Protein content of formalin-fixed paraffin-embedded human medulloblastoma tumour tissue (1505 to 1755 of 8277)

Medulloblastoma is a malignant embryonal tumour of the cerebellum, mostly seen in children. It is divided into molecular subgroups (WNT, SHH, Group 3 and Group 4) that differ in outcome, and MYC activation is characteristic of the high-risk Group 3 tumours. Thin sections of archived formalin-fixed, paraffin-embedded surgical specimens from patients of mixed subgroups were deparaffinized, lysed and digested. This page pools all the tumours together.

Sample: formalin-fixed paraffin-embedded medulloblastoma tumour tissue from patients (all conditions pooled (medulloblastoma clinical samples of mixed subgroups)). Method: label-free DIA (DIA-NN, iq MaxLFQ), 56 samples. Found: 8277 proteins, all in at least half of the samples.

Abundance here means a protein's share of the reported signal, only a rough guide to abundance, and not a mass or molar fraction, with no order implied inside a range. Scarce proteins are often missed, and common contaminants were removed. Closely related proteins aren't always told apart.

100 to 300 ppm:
gene	protein_id	description
ABLIM1	O14639	Actin-binding LIM protein 1
ACOT9	Q9Y305	Acyl-coenzyme A thioesterase 9, mitochondrial
ACTL6B	O94805	Actin-like protein 6B
AFG3L2	Q9Y4W6	Mitochondrial inner membrane m-AAA protease component AFG3L2
AGL	P35573	Glycogen debranching enzyme
AKR1D1	P51857	Aldo-keto reductase family 1 member D1
ALDH18A1	P54886	Delta-1-pyrroline-5-carboxylate synthase
ATAT1	Q5SQI0	Alpha-tubulin N-acetyltransferase 1
ATP5IF1	Q9UII2	ATPase inhibitor, mitochondrial
ATP6V1G1	O75348	V-type proton ATPase subunit G 1
BAIAP2	Q9UQB8	BAR/IMD domain-containing adapter protein 2
BARHL1	Q9BZE3	BarH-like 1 homeobox protein
BTF3L4	Q96K17	Transcription factor BTF3 homolog 4
BZW1	Q7L1Q6	eIF5-mimic protein 2
BZW2	Q9Y6E2	eIF5-mimic protein 1
CADM1	Q9BY67	Cell adhesion molecule 1
CDK11B	P21127	Cyclin-dependent kinase 11B
CLIP2	Q9UDT6	CAP-Gly domain-containing linker protein 2
CLSTN1	O94985	Calsyntenin-1
COPG1	Q9Y678	Coatomer subunit gamma-1
CPSF3	Q9UKF6	Cleavage and polyadenylation specificity factor subunit 3
CTNNA2	P26232	Catenin alpha-2
CTSZ	Q9UBR2	Cathepsin Z
CUL1	Q13616	Cullin-1
DBR1	Q9UK59	Lariat debranching enzyme
DDI2	Q5TDH0	Protein DDI1 homolog 2
DDX18	Q9NVP1	ATP-dependent RNA helicase DDX18
DDX50	Q9BQ39	ATP-dependent RNA helicase DDX50
DLG3	Q92796	Disks large homolog 3
DNAJC9	Q8WXX5	DnaJ homolog subfamily C member 9
DPM1	O60762	Dolichol-phosphate mannosyltransferase subunit 1
DPP3	Q9NY33	Dipeptidyl peptidase 3
DST	Q03001	Dystonin
DUT	P33316	Deoxyuridine 5'-triphosphate nucleotidohydrolase, mitochondrial
DYNC1I2	Q13409	Cytoplasmic dynein 1 intermediate chain 2
EIF2B4	Q9UI10	Translation initiation factor eIF2B subunit delta
EMC1	Q8N766	ER membrane protein complex subunit 1
EML4	Q9HC35	Echinoderm microtubule-associated protein-like 4
ENDOD1	O94919	Endonuclease domain-containing 1 protein
ERI3	O43414	ERI1 exoribonuclease 3
ESYT1	Q9BSJ8	Extended synaptotagmin-1
FAM169A	Q9Y6X4	Soluble lamin-associated protein of 75 kDa
FMNL2	Q96PY5	Formin-like protein 2
GALK1	P51570	Galactokinase
GAPVD1	Q14C86	GTPase-activating protein and VPS9 domain-containing protein 1
GNAQ	P50148	Guanine nucleotide-binding protein G(q) subunit alpha
GNE	Q9Y223	Bifunctional UDP-N-acetylglucosamine 2-epimerase/N-acetylmannosamine kinase
GSK3B	P49841	Glycogen synthase kinase-3 beta
GTF3C4	Q9UKN8	General transcription factor 3C polypeptide 4
HDAC6	Q9UBN7	Protein deacetylase HDAC6
HIBADH	P31937	3-hydroxyisobutyrate dehydrogenase, mitochondrial
IGFBPL1	Q8WX77	Insulin-like growth factor-binding protein-like 1
ITIH1	P19827	Inter-alpha-trypsin inhibitor heavy chain H1
ITIH4	Q14624	Inter-alpha-trypsin inhibitor heavy chain H4
KIF1A	Q12756	Kinesin-like protein KIF1A
KIF21B	O75037	Kinesin-like protein KIF21B
KTN1	Q86UP2	Kinectin
LETM1	O95202	Mitochondrial proton/calcium exchanger protein
LRRC59	Q96AG4	Leucine-rich repeat-containing protein 59
LUC7L	Q9NQ29	Putative RNA-binding protein Luc7-like 1
MAP1A	P78559	Microtubule-associated protein 1A
MAP1LC3A	Q9H492	Microtubule-associated protein 1 light chain 3 alpha
MRPS2	Q9Y399	Small ribosomal subunit protein uS2m
MYBBP1A	Q9BQG0	Myb-binding protein 1A
MYO1C	O00159	Unconventional myosin-Ic
NAPA	P54920	Alpha-soluble NSF attachment protein
NAT10	Q9H0A0	RNA cytidine acetyltransferase
NEFL	P07196	Neurofilament light polypeptide
NHERF1	O14745	Na(+)/H(+) exchange regulatory cofactor NHE-RF1
NHP2	Q9NX24	H/ACA ribonucleoprotein complex subunit 2
NOLC1	Q14978	Nucleolar and coiled-body phosphoprotein 1
NPLOC4	Q8TAT6	Nuclear protein localization protein 4 homolog
NUDT3	O95989	Diphosphoinositol polyphosphate phosphohydrolase 1
NUP153	P49790	Nuclear pore complex protein Nup153
NUP210	Q8TEM1	Nuclear pore membrane glycoprotein 210
NUP50	Q9UKX7	Nuclear pore complex protein Nup50
OGN	P20774	Mimecan
PALLD	Q8WX93	Palladin
PC	P11498	Pyruvate carboxylase, mitochondrial
PCBD1	P61457	Pterin-4-alpha-carbinolamine dehydratase
PDCD5	O14737	Programmed cell death protein 5
PDS5A	Q29RF7	Sister chromatid cohesion protein PDS5 homolog A
PDS5B	Q9NTI5	Sister chromatid cohesion protein PDS5 homolog B
PFKP	Q01813	ATP-dependent 6-phosphofructokinase, platelet type
PGM2L1	Q6PCE3	Glucose 1,6-bisphosphate synthase
PLPBP	O94903	Pyridoxal phosphate homeostasis protein
PNPO	Q9NVS9	Pyridoxine-5'-phosphate oxidase
PNPT1	Q8TCS8	Polyribonucleotide nucleotidyltransferase 1, mitochondrial
PODXL	O00592	Podocalyxin
POLDIP3	Q9BY77	Polymerase delta-interacting protein 3
POLR1C	O15160	DNA-directed RNA polymerases I and III subunit RPAC1
POLR2C	P19387	DNA-directed RNA polymerase II subunit RPB3
PPP3CB	P16298	Serine/threonine-protein phosphatase 2B catalytic subunit beta isoform
PPT1	P50897	Palmitoyl-protein thioesterase 1
PRPSAP2	O60256	Phosphoribosyl pyrophosphate synthase-associated protein 2
PSMD14	O00487	26S proteasome non-ATPase regulatory subunit 14
PSMF1	Q92530	Proteasome inhibitor PI31 subunit
PTGR3	Q8N4Q0	Prostaglandin reductase 3
RABGGTA	Q92696	Geranylgeranyl transferase type-2 subunit alpha
RBBP4	Q09028	Histone-binding protein RBBP4
RBMXL1	Q96E39	RNA binding motif protein, X-linked-like-1
RDH14	Q9HBH5	Retinol dehydrogenase 14
RPS29	P62273	Small ribosomal subunit protein uS14
RUFY3	Q7L099	Protein RUFY3
S100A6	P06703	Protein S100-A6
SACM1L	Q9NTJ5	Phosphatidylinositol-3-phosphatase SAC1
SAR1A	Q9NR31	Small COPII coat GTPase SAR1A
SEPTIN8	Q92599	Septin-8
SLC25A22	Q9H936	Mitochondrial glutamate carrier 1
SMARCB1	Q12824	SWI/SNF-related matrix-associated actin-dependent regulator of chromatin subfamily B member 1
SNRPE	P62304	Small nuclear ribonucleoprotein E
SNX27	Q96L92	Sorting nexin-27
SPAG9	O60271	C-Jun-amino-terminal kinase-interacting protein 4
STAT1	P42224	Signal transducer and activator of transcription 1-alpha/beta
STAU1	O95793	Double-stranded RNA-binding protein Staufen homolog 1
STRAP	Q9Y3F4	Serine-threonine kinase receptor-associated protein
SYN1	P17600	Synapsin-1
TARS2	Q9BW92	Threonine--tRNA ligase, mitochondrial
TCEAL5/TCEAL3	Q5H9L2	Transcription elongation factor A protein-like 5
THY1	P04216	Thy-1 membrane glycoprotein
TKFC	Q3LXA3	Triokinase/FMN cyclase
TOP2A	P11388	DNA topoisomerase 2-alpha
TPD52L2	O43399	Tumor protein D54
TRAPPC3	O43617	Trafficking protein particle complex subunit 3
UFL1	O94874	E3 UFM1-protein ligase 1
VPS4A	Q9UN37	Vacuolar protein sorting-associated protein 4A
VPS4B	O75351	Vacuolar protein sorting-associated protein 4B
WDR5	P61964	WD repeat-containing protein 5
ZFR	Q96KR1	Zinc finger RNA-binding protein
ZNF219	Q9P2Y4	Zinc finger protein 219

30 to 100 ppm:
gene	protein_id	protein_name
ACADSB	P45954	Short/branched chain specific acyl-CoA dehydrogenase, mitochondrial
ADK	P55263	Adenosine kinase
AEBP1	Q8IUX7	Adipocyte enhancer-binding protein 1
ANK2	Q01484	Ankyrin-2
ARF3/ARF1	P61204	ADP-ribosylation factor 3
ATP13A1	Q9HD20	Endoplasmic reticulum transmembrane helix translocase
ATP6V1D	Q9Y5K8	V-type proton ATPase subunit D
AZGP1	P25311	Zinc-alpha-2-glycoprotein
BANF1	O75531	Barrier-to-autointegration factor
BCAP31	P51572	B-cell receptor-associated protein 31
C8orf82	Q6P1X6	UPF0598 protein C8orf82
CADM3	Q8N126	Cell adhesion molecule 3
CD2BP2	O95400	CD2 antigen cytoplasmic tail-binding protein 2
CHERP	Q8IWX8	Calcium homeostasis endoplasmic reticulum protein
CHMP2A	O43633	Charged multivesicular body protein 2a
COASY	Q13057	Bifunctional coenzyme A synthase
COPS8	Q99627	COP9 signalosome complex subunit 8
COQ6	Q9Y2Z9	Ubiquinone biosynthesis monooxygenase COQ6, mitochondrial
CPSF2	Q9P2I0	Cleavage and polyadenylation specificity factor subunit 2
CRIP1	P50238	Cysteine-rich protein 1
CSDE1	O75534	Cold shock domain-containing protein E1
CSTF3	Q12996	Cleavage stimulation factor subunit 3
DAZAP1	Q96EP5	DAZ-associated protein 1
DCAKD	Q8WVC6	Dephospho-CoA kinase domain-containing protein
DDTL/DDT	A6NHG4	D-dopachrome decarboxylase-like protein
DNAJA2	O60884	DnaJ homolog subfamily A member 2
DNPEP	Q9ULA0	Aspartyl aminopeptidase
DSTN	P60981	Destrin
DUSP3	P51452	Dual specificity protein phosphatase 3
ELOC	Q15369	Elongin-C
EPS15L1	Q9UBC2	Epidermal growth factor receptor substrate 15-like 1
ERO1A	Q96HE7	ERO1-like protein alpha
ETHE1	O95571	Persulfide dioxygenase ETHE1, mitochondrial
EXOC3	O60645	Exocyst complex component 3
EXOC4	Q96A65	Exocyst complex component 4
FMOD	Q06828	Fibromodulin
FN3KRP	Q9HA64	Ketosamine-3-kinase
FNTA	P49354	Protein farnesyltransferase/geranylgeranyltransferase type-1 subunit alpha
GATD1	Q8NB37	Glutamine amidotransferase-like class 1 domain-containing protein 1
GDAP1	Q8TB36	Ganglioside-induced differentiation-associated protein 1
GFM1	Q96RP9	Elongation factor G, mitochondrial
GLYR1	Q49A26	Cytokine-like nuclear factor N-PAC
GNAZ	P19086	Guanine nucleotide-binding protein G(z) subunit alpha
GNPDA1	P46926	Glucosamine-6-phosphate deaminase 1
GSTA4	O15217	Glutathione S-transferase A4
HEBP1	Q9NRV9	Heme-binding protein 1
HRAS	P01112	GTPase HRas
HRG	P04196	Histidine-rich glycoprotein
IFT25	Q9Y547	Intraflagellar transport protein 25 homolog
ILK	Q13418	Scaffold protein ILK
ITGAV	P06756	Integrin alpha-V
ITGB1	P05556	Integrin beta-1
KIF20B	Q96Q89	Kinesin-like protein KIF20B
KPNA2	P52292	Importin subunit alpha-1
LPCAT1	Q8NF37	Lysophosphatidylcholine acyltransferase 1
LSS	P48449	Lanosterol synthase
MAGED2	Q9UNF1	Melanoma-associated antigen D2
MAOA	P21397	Amine oxidase [flavin-containing] A
MBLAC2	Q68D91	Acyl-coenzyme A thioesterase MBLAC2
MRPL15	Q9P015	Large ribosomal subunit protein uL15m
MRPL19	P49406	Large ribosomal subunit protein bL19m
MTDH	Q86UE4	Protein LYRIC
MVP	Q14764	Major vault protein
MYO5A	Q9Y4I1	Unconventional myosin-Va
NAXD	Q8IW45	ATP-dependent (S)-NAD(P)H-hydrate dehydratase
NCSTN	Q92542	Nicastrin
NDUFS7	O75251	NADH dehydrogenase [ubiquinone] iron-sulfur protein 7, mitochondrial
NOP2	P46087	28S rRNA (cytosine(4447)-C(5))-methyltransferase
NRF1	Q16656	Nuclear respiratory factor 1
NUDC	Q9Y266	Nuclear migration protein nudC
NUP54	Q7Z3B4	Nucleoporin p54
NXF1	Q9UBU9	Nuclear RNA export factor 1
PACSIN2	Q9UNF0	Protein kinase C and casein kinase substrate in neurons protein 2
PAPSS1	O43252	Bifunctional 3'-phosphoadenosine 5'-phosphosulfate synthase 1
PEF1	Q9UBV8	Peflin
PFDN1	O60925	Prefoldin subunit 1
PHPT1	Q9NRX4	14 kDa phosphohistidine phosphatase
PITPNA	Q00169	Phosphatidylinositol transfer protein alpha isoform
PNKP	Q96T60	Bifunctional polynucleotide phosphatase/kinase
PPM1B	O75688	Protein phosphatase 1B
PPP1R12A	O14974	Protein phosphatase 1 regulatory subunit 12A
PPP5C	P53041	Serine/threonine-protein phosphatase 5
PSAT1	Q9Y617	Phosphoserine aminotransferase
QNG1	Q5T6V5	Queuosine 5'-phosphate N-glycosylase/hydrolase
RAB2A	P61019	Ras-related protein Rab-2A
RAB5C	P51148	Ras-related protein Rab-5C
RBM15	Q96T37	RNA-binding protein 15
RCN2	Q14257	Reticulocalbin-2
RFC5	P40937	Replication factor C subunit 5
RHOT1	Q8IXI2	Mitochondrial Rho GTPase 1
RMDN3	Q96TC7	Regulator of microtubule dynamics protein 3
RPL22	P35268	Large ribosomal subunit protein eL22
RPS21	P63220	Small ribosomal subunit protein eS21
RSU1	Q15404	Ras suppressor protein 1
SEC24B	O95487	Protein transport protein Sec24B
SIN3A	Q96ST3	Paired amphipathic helix protein Sin3a
SKIC2	Q15477	Superkiller complex protein 2
SMARCD1	Q96GM5	SWI/SNF-related matrix-associated actin-dependent regulator of chromatin subfamily D member 1
SPTA1	P02549	Spectrin alpha chain, erythrocytic 1
SRSF4	Q08170	Serine/arginine-rich splicing factor 4
TBC1D24	Q9ULP9	TBC1 domain family member 24
TBL1XR1	Q9BZK7	F-box-like/WD repeat-containing protein TBL1XR1
TCEAL4/TCEAL2	Q96EI5	Transcription elongation factor A protein-like 4
THUMPD1	Q9NXG2	THUMP domain-containing protein 1
TIMM8A	O60220	Mitochondrial import inner membrane translocase subunit Tim8 A
TLE5	Q08117	TLE family member 5
TMEM263	Q8WUH6	Transmembrane protein 263
TMOD2	Q9NZR1	Tropomodulin-2
TPT1	P13693	Translationally-controlled tumor protein
TRIM2	Q9C040	Tripartite motif-containing protein 2
TRIO	O75962	Triple functional domain protein
TRRAP	Q9Y4A5	Transformation/transcription domain-associated protein
TSG101	Q99816	Tumor susceptibility gene 101 protein
TWF1	Q12792	Twinfilin-1
TXNDC12	O95881	Thioredoxin domain-containing protein 12
VPS18	Q9P253	Vacuolar protein sorting-associated protein 18 homolog
VPS45	Q9NRW7	Vacuolar protein sorting-associated protein 45
VWA1	Q6PCB0	von Willebrand factor A domain-containing protein 1
WDR48	Q8TAF3	WD repeat-containing protein 48
XPO5	Q9HAV4	Exportin-5
ZRANB2	O95218	Zinc finger Ran-binding domain-containing protein 2